H0YL77 (Uncharacterized protein), Homo sapiens

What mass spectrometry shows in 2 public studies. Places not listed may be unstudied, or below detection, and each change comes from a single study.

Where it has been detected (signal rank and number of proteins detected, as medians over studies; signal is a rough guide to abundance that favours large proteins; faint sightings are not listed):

- hepatocytes | #2600 of 5100 (1 study)
- heart left ventricle | #3600 of 5500 (1 study)

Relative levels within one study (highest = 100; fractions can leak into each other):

- hepatocytes 100

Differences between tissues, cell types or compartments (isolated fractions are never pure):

- Homo sapiens; liver sinusoidal endothelial cells vs hepatocytes: quantified only in Hepatocytes (n=3)